## Oryza sativa Os04g0253000 (Os04g0253000 protein)

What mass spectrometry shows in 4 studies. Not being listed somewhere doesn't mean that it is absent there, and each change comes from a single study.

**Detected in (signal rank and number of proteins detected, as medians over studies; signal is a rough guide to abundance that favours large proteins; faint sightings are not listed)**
  leaf — #2400 of 6800 (2 studies, 940 to 3800)
  shoot — #2100 of 4300 (1 study)
  shoot (Oryza sativa with Rhizoctonia solani) — #2100 of 4300 (1 study)
  seedling — #2400 of 4200 (1 study)